## Immunoglobulin V-set domain-containing protein (M3XE23) in Felis catus

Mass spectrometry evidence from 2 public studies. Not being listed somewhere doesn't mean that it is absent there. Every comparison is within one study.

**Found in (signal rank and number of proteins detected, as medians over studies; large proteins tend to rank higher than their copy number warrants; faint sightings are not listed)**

- connective tissue: rank 38 of 1800 (1 study)
- blood serum: rank 280 of 1600 (1 study)
- skeletal muscle: rank 1100 of 2100 (1 study)